LOC100787580, Beta-amylase, Glycine max [I1LRU3]

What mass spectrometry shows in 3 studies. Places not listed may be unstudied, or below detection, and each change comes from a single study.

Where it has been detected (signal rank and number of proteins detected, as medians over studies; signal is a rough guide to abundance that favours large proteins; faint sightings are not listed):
• alternative protein food  #140 of 4300 (1 study)
• leaf (Glycine max with Tetranychus urticae)  #260 of 840 (1 study)
• leaf  #470 of 850 (1 study)
• seed  #1100 of 3500 (1 study)